Title: Macaca fascicularis Prostaglandin E synthase 2 (PTGES2)

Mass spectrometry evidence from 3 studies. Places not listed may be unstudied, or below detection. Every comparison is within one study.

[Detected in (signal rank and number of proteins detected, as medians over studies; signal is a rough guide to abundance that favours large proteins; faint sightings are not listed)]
liver [#1600 of 4300 (1 study)]
cerebral cortex [#1900 of 5300 (1 study)]
spinal cord [#2300 of 5200 (1 study)]

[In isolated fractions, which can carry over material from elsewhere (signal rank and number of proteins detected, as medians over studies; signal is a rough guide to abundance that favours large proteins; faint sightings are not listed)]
cerebral cortex, synaptosomes [#1100 of 7900 (1 study)]